**SPCC1919.07, Uncharacterized protein C1919.07 in Schizosaccharomyces pombe**

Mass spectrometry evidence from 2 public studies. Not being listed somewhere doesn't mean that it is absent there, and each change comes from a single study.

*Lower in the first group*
Schizosaccharomyces pombe whole-cell lysates; phosphate-free medium for 8 h vs before starvation: 1.3x
Schizosaccharomyces pombe whole-cell lysates; phosphate-free medium for 24 h vs before starvation: 1.5x
culture medium of Schizosaccharomyces pombe cells grown in defined synthetic medium for 12 h; phosphate starvation for 12 h vs phosphate-replete medium: 2.1x (n=3)